## Danio rerio U3 small nucleolar ribonucleoprotein protein MPP10 (mphosph10)

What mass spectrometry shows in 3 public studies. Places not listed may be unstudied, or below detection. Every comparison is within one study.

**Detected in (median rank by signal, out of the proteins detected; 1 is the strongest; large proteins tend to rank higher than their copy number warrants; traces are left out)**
- larval trunk | rank 1800 of 5700 (1 study)
- liver | rank 2500 of 5200 (1 study)
- PAC2 cells | rank 3900 of 6400 (1 study)